**Oryctolagus cuniculus SLC45A2 Solute carrier family 45 member 2**

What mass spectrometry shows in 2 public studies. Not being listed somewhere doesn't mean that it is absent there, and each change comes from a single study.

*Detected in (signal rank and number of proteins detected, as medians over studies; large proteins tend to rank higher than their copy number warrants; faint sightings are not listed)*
• liver (Oryctolagus cuniculus with Rabbit haemorrhagic disease virus)	rank 340 of 1200 (1 study)
• liver	rank 360 of 1100 (1 study)
• heart left ventricle	rank 2000 of 4300 (1 study)